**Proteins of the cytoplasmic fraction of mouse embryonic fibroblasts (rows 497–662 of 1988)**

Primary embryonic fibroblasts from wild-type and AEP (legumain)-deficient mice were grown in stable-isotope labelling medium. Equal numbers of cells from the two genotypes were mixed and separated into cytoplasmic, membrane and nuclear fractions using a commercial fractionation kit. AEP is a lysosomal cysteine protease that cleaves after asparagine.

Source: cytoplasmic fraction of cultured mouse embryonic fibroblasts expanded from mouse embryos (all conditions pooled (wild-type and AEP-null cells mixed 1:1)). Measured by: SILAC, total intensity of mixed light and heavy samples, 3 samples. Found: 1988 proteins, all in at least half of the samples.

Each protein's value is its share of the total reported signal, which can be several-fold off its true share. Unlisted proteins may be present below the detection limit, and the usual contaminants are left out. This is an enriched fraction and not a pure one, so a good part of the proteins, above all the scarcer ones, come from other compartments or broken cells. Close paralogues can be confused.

497. Sri Sorcin  180 ppm, usual location: cytoplasm and sarcoplasmic reticulum membrane
498. Npm1 Nucleophosmin  180 ppm, usual location: nucleus and nucleolus
499. Nit2 Omega-amidase NIT2  180 ppm, usual location: cytoplasm
500. Ykt6 Synaptobrevin homolog YKT6  180 ppm, usual location: cytoplasm and cytosol
501. Rpl22 Large ribosomal subunit protein eL22  180 ppm, usual location: cytoplasm
502. Parva Alpha-parvin  180 ppm, usual location: cell junction and focal adhesion
503. H4c1 Histone H4  180 ppm, usual location: nucleus and chromosome
504. Papss2 Bifunctional 3'-phosphoadenosine 5'-phosphosulfate synthase 2  180 ppm
505. Huwe1 E3 ubiquitin-protein ligase HUWE1  180 ppm, usual location: cytoplasm and nucleus
506. Uchl1 Ubiquitin carboxyl-terminal hydrolase isozyme L1  180 ppm, usual location: cytoplasm and endoplasmic reticulum
507. Tbcd Tubulin-specific chaperone D  170 ppm, usual location: cell junction and tight junction
508. Myh14 Myosin-14  170 ppm
509. Myh11 Myosin-11  170 ppm
510. Ptma Prothymosin alpha  170 ppm, usual location: nucleus
511. Actr1a Alpha-centractin  170 ppm, usual location: cytoplasm and cytoskeleton
512. Pepd Xaa-Pro dipeptidase  170 ppm
513. Hnrnpu Heterogeneous nuclear ribonucleoprotein U  170 ppm, usual location: nucleus and chromosome
514. Eif5 Eukaryotic translation initiation factor 5  170 ppm, usual location: cytoplasm
515. Swap70 Switch-associated protein 70  170 ppm, usual location: cytoplasm and cell membrane
516. Sec13 Protein SEC13 homolog  170 ppm, usual location: cytoplasmic vesicle and copii-coated vesicle membrane
517. Pitpnb Phosphatidylinositol transfer protein beta isoform  170 ppm, usual location: Golgi and endoplasmic reticulum
518. Rbbp7 Histone-binding protein RBBP7  170 ppm, usual location: nucleus
519. Ppp2r5d Serine/threonine-protein phosphatase 2A 56 kDa regulatory subunit  170 ppm
520. G3bp1 Ras GTPase-activating protein-binding protein 1  170 ppm, usual location: cytoplasm and cytosol
521. Mars1 Methionine--tRNA ligase, cytoplasmic  170 ppm, usual location: cytoplasm and cytosol
522. Myl6 Myosin light polypeptide 6  170 ppm
523. Bag6 Large proline-rich protein BAG6  170 ppm, usual location: cytoplasm and cytosol
524. Rexo2 Oligoribonuclease, mitochondrial  170 ppm, usual location: mitochondrion and cytoplasm
525. Fah Fumarylacetoacetase  160 ppm
526. Elob Elongin-B  160 ppm, usual location: nucleus
527. Fkbp10 Peptidyl-prolyl cis-trans isomerase FKBP10  160 ppm, usual location: endoplasmic reticulum
528. Galk1 Galactokinase  160 ppm
529. Sod1 Superoxide dismutase [Cu-Zn]  160 ppm, usual location: cytoplasm and nucleus
530. Pdcl3 Phosducin-like protein 3  160 ppm, usual location: cytoplasm and perinuclear region
531. Ubqln1 Ubiquilin-1  160 ppm, usual location: nucleus and cytoplasm
532. Eif3f Eukaryotic translation initiation factor 3 subunit F  160 ppm, usual location: cytoplasm
533. Basp1 Brain acid soluble protein 1  160 ppm, usual location: cell membrane and cell projection
534. Pdia6 Protein disulfide-isomerase A6  160 ppm, usual location: endoplasmic reticulum and cell membrane
535. Lasp1 LIM and SH3 domain protein 1  160 ppm, usual location: cytoplasm and cell cortex
536. Niban1 Protein Niban 1  160 ppm, usual location: cytoplasm and membrane
537. Memo1 Protein MEMO1  160 ppm
538. Arpc5 Actin-related protein 2/3 complex subunit 5  160 ppm, usual location: cytoplasm and cytoskeleton
539. Tbcb Tubulin-folding cofactor B  160 ppm, usual location: cytoplasm and cytoskeleton
540. Lmna Prelamin-A/C  160 ppm, usual location: nucleus and nucleoplasm
541. Eif5b Eukaryotic translation initiation factor 5B  160 ppm, usual location: cytoplasm
542. Ube2m NEDD8-conjugating enzyme Ubc12  160 ppm
543. Mat2a S-adenosylmethionine synthase isoform type-2  160 ppm
544. Rpl8 Large ribosomal subunit protein uL2  160 ppm, usual location: cytoplasm
545. Impact Protein IMPACT  160 ppm, usual location: cytoplasm
546. Cavin2 Caveolae-associated protein 2  160 ppm, usual location: cytoplasm and cytosol
547. Anxa8 Annexin A8  160 ppm
548. Nmt1 Glycylpeptide N-tetradecanoyltransferase 1  150 ppm, usual location: cytoplasm and cytosol
549. Ahcyl1 S-adenosylhomocysteine hydrolase-like protein 1  150 ppm, usual location: endoplasmic reticulum and cytoplasm
550. Kpna3 Importin subunit alpha-4  150 ppm, usual location: cytoplasm and nucleus
551. Rpl11 Large ribosomal subunit protein uL5  150 ppm, usual location: nucleus and nucleolus
552. Col1a1 Collagen alpha-1(I) chain  150 ppm, usual location: secreted and extracellular space
553. Ctsb Cathepsin B  150 ppm, usual location: lysosome and melanosome
554. Plaa Phospholipase A-2-activating protein  150 ppm, usual location: nucleus and cytoplasm
555. Cope Coatomer subunit epsilon  150 ppm, usual location: cytoplasm and Golgi
556. Rpl23a Large ribosomal subunit protein uL23  150 ppm, usual location: cytoplasm and nucleus
557. Nxn Nucleoredoxin  150 ppm, usual location: cytoplasm and cytosol
558. Prkar1a cAMP-dependent protein kinase type I-alpha regulatory subunit  150 ppm, usual location: cell membrane
559. Ptpa Serine/threonine-protein phosphatase 2A activator  140 ppm, usual location: cytoplasm and nucleus
560. Sugt1 Protein SGT1 homolog  140 ppm, usual location: cytoplasm and nucleus
561. Arf5 ADP-ribosylation factor 5  140 ppm, usual location: Golgi and cytoplasm
562. Apex1 DNA repair nuclease/redox regulator APEX1  140 ppm, usual location: nucleus and nucleolus
563. Hist1h2bp/H2bc7/H2bc14/… Histone H2B type 1-P  140 ppm, usual location: nucleus and chromosome
564. Eif2a Eukaryotic translation initiation factor 2A  140 ppm
565. Pcmt1 Protein-L-isoaspartate(D-aspartate) O-methyltransferase  140 ppm, usual location: cytoplasm and cytosol
566. Tgm2 Protein-glutamine gamma-glutamyltransferase 2  140 ppm, usual location: cytoplasm and cytosol
567. Kpna2 Importin subunit alpha-1  140 ppm, usual location: cytoplasm and nucleus
568. Rpl10/Rpl10l Large ribosomal subunit protein uL16  140 ppm, usual location: cytoplasm
569. Cald1 Caldesmon 1  140 ppm
570. Mdh2 Malate dehydrogenase, mitochondrial  140 ppm, usual location: mitochondrion
571. Samhd1 Deoxynucleoside triphosphate triphosphohydrolase SAMHD1  140 ppm, usual location: nucleus and chromosome
572. Acp1 Low molecular weight phosphotyrosine protein phosphatase  140 ppm, usual location: cytoplasm
573. Ecpas Proteasome adapter and scaffold protein ECM29  130 ppm, usual location: endoplasmic reticulum and endosome
574. Prps1 Ribose-phosphate pyrophosphokinase 1  130 ppm
575. Abce1 ATP-binding cassette sub-family E member 1  130 ppm, usual location: cytoplasm and mitochondrion
576. Tuba1c Tubulin alpha-1C chain  130 ppm, usual location: cytoplasm and cytoskeleton
577. Sae1 SUMO-activating enzyme subunit 1  130 ppm, usual location: nucleus
578. H2ac25/Hist1h2af/H2ac15/… Histone H2A type 3  130 ppm, usual location: nucleus and chromosome
579. Ruvbl2 RuvB-like 2  130 ppm, usual location: nucleus and nucleoplasm
580. Rpl14 Large ribosomal subunit protein eL14  130 ppm, usual location: cytoplasm
581. Aco1 Cytoplasmic aconitate hydratase  130 ppm, usual location: cytoplasm and cytosol
582. Dnaja2 DnaJ homolog subfamily A member 2  130 ppm, usual location: membrane
583. Eif3m Eukaryotic translation initiation factor 3 subunit M  130 ppm, usual location: cytoplasm
584. Gsr Glutathione reductase, mitochondrial  130 ppm, usual location: mitochondrion and cytoplasm
585. Arl3 ADP-ribosylation factor-like protein 3  130 ppm, usual location: Golgi and cytoplasm
586. Ybx3 Y-box-binding protein 3  130 ppm, usual location: cytoplasm and nucleus
587. Pafah1b3 Platelet-activating factor acetylhydrolase IB subunit alpha1  130 ppm, usual location: cytoplasm
588. Cnn1 Calponin-1  130 ppm
589. Rps26 Small ribosomal subunit protein eS26  130 ppm, usual location: cytoplasm and cytosol
590. Snx4 Sorting nexin-4  130 ppm, usual location: early endosome and early endosome membrane
591. Tubb3 Tubulin beta-3 chain  130 ppm, usual location: cytoplasm and cytoskeleton
592. Cyrib CYFIP-related Rac1 interactor B  130 ppm, usual location: membrane and mitochondrion
593. Asl Argininosuccinate lyase  130 ppm
594. Idi1 Isopentenyl-diphosphate Delta-isomerase 1  130 ppm, usual location: peroxisome
595. Rrm1 Ribonucleoside-diphosphate reductase large subunit  130 ppm, usual location: cytoplasm
596. Uap1 UDP-N-acetylhexosamine pyrophosphorylase  120 ppm, usual location: cytoplasm and cytosol
597. Epb41l3 Band 4.1-like protein 3  120 ppm, usual location: cytoplasm and cytoskeleton
598. Ptpn23 Tyrosine-protein phosphatase non-receptor type 23  120 ppm, usual location: nucleus and cytoplasm
599. Ruvbl1 RuvB-like 1  120 ppm, usual location: nucleus and nucleoplasm
600. Nrbp1 Nuclear receptor-binding protein  120 ppm, usual location: cytoplasm and cell cortex
601. Pdxdc1 Pyridoxal-dependent decarboxylase domain-containing protein 1  120 ppm
602. Eif4h Eukaryotic translation initiation factor 4H  120 ppm, usual location: cytoplasm and perinuclear region
603. Spag9 C-Jun-amino-terminal kinase-interacting protein 4  120 ppm, usual location: cytoplasm and perinuclear region
604. Oga Protein O-GlcNAcase  120 ppm, usual location: cytoplasm and nucleus
605. Ppp5c Serine/threonine-protein phosphatase 5  120 ppm, usual location: nucleus and cytoplasm
606. Mat2b Methionine adenosyltransferase 2 subunit beta  120 ppm
607. Prmt5 Protein arginine N-methyltransferase 5  120 ppm, usual location: cytoplasm and nucleus
608. Cacybp Calcyclin-binding protein  120 ppm, usual location: nucleus and cytoplasm
609. Acat2 Acetyl-CoA acetyltransferase, cytosolic  120 ppm, usual location: cytoplasm and cytosol
610. Cops6 COP9 signalosome complex subunit 6  120 ppm, usual location: cytoplasm and nucleus
611. Rpl18a Large ribosomal subunit protein eL20  120 ppm, usual location: cytoplasm
612. Sar1a Small COPII coat GTPase SAR1A  120 ppm, usual location: endoplasmic reticulum and Golgi
613. Naxe NAD(P)H-hydrate epimerase  120 ppm, usual location: mitochondrion and secreted
614. Myl12a Myosin, light chain 12A, regulatory, non-sarcomeric  120 ppm
615. Akt1 RAC-alpha serine/threonine-protein kinase  120 ppm, usual location: cytoplasm and nucleus
616. Arpc3 Actin-related protein 2/3 complex subunit 3  120 ppm, usual location: cytoplasm and cytoskeleton
617. Dctn1 Dynactin subunit 1  120 ppm, usual location: cytoplasm and cytoskeleton
618. Itpa Inosine triphosphate pyrophosphatase  120 ppm, usual location: cytoplasm
619. Agl Glycogen debranching enzyme  120 ppm
620. Comt Catechol O-methyltransferase  120 ppm, usual location: cytoplasm and cell membrane
621. Aldh9a1 4-trimethylaminobutyraldehyde dehydrogenase  110 ppm, usual location: cytoplasm and cytosol
622. Chmp4b Charged multivesicular body protein 4b  110 ppm, usual location: cytoplasm and cytosol
623. Ssb Lupus La protein homolog  110 ppm, usual location: nucleus
624. Vps35 Vacuolar protein sorting-associated protein 35  110 ppm, usual location: cytoplasm and membrane
625. Dync1i2 Cytoplasmic dynein 1 intermediate chain 2  110 ppm, usual location: cytoplasm and cytoskeleton
626. Gclc Glutamate--cysteine ligase catalytic subunit  110 ppm
627. Gmppa Mannose-1-phosphate guanylyltransferase regulatory subunit alpha  110 ppm, usual location: cytoplasm
628. Hk1 Hexokinase-1  110 ppm, usual location: mitochondrion and cytoplasm
629. Eif3h Eukaryotic translation initiation factor 3 subunit H  110 ppm, usual location: cytoplasm
630. Gps1 COP9 signalosome complex subunit 1  110 ppm, usual location: cytoplasm and nucleus
631. Impdh1 Inosine-5'-monophosphate dehydrogenase 1  110 ppm, usual location: cytoplasm and nucleus
632. Grhpr Glyoxylate reductase/hydroxypyruvate reductase  110 ppm
633. Nasp Nuclear autoantigenic sperm protein  110 ppm, usual location: cytoplasm and nucleus
634. Ddah2 Putative hydrolase DDAH2  110 ppm, usual location: cytoplasm and mitochondrion
635. Nln Neurolysin, mitochondrial  110 ppm, usual location: mitochondrion and cytoplasm
636. Plpbp Pyridoxal phosphate homeostasis protein  110 ppm
637. Pdcd6 Programmed cell death protein 6  110 ppm, usual location: endoplasmic reticulum and cytoplasmic vesicle
638. Psme1 Proteasome activator complex subunit 1  110 ppm
639. Anp32b Acidic leucine-rich nuclear phosphoprotein 32 family member B  110 ppm, usual location: nucleus
640. Ppp2r2a Serine/threonine-protein phosphatase 2A 55 kDa regulatory subunit B alpha isoform  110 ppm
641. Cab39 Calcium-binding protein 39  110 ppm, usual location: cytoplasm
642. Rps15 Small ribosomal subunit protein uS19  110 ppm, usual location: cytoplasm
643. Mapk14 Mitogen-activated protein kinase 14  110 ppm, usual location: cytoplasm and nucleus
644. Anp32a Acidic leucine-rich nuclear phosphoprotein 32 family member A  100 ppm, usual location: nucleus and cytoplasm
645. Rpl15 Large ribosomal subunit protein eL15  100 ppm, usual location: cytoplasm
646. Cdv3 Protein CDV3  100 ppm, usual location: cytoplasm
647. Rab1a Ras-related protein Rab-1A  100 ppm, usual location: Golgi and endoplasmic reticulum
648. Sgta Small glutamine-rich tetratricopeptide repeat-containing protein alpha  100 ppm, usual location: cytoplasm and nucleus
649. Copg2 Coatomer subunit gamma-2  100 ppm, usual location: cytoplasm and cytosol
650. Cops3 COP9 signalosome complex subunit 3  100 ppm, usual location: cytoplasm and nucleus
651. Aimp2 Aminoacyl tRNA synthase complex-interacting multifunctional protein 2  100 ppm, usual location: cytoplasm and cytosol
652. Abcf1 ATP-binding cassette sub-family F member 1  100 ppm, usual location: cytoplasm and nucleus
653. Calu Calumenin  100 ppm, usual location: endoplasmic reticulum and Golgi
654. Csnk2a1 Casein kinase II subunit alpha  100 ppm, usual location: nucleus
655. Rpl31 Large ribosomal subunit protein eL31  100 ppm, usual location: cytoplasm
656. Ap2b1 AP-2 complex subunit beta  100 ppm, usual location: cell membrane and membrane
657. Rpl26 Large ribosomal subunit protein uL24  100 ppm, usual location: cytoplasm
658. Itgb1 Integrin beta-1  98 ppm, usual location: cell membrane and cell projection
659. Ptbp1 Polypyrimidine tract-binding protein 1  98 ppm, usual location: nucleus
660. Umps Uridine 5'-monophosphate synthase  98 ppm
661. Hspa1b/Hspa1a Heat shock 70 kDa protein 1B  98 ppm, usual location: cytoplasm and cytoskeleton
662. Nagk N-acetyl-D-glucosamine kinase  98 ppm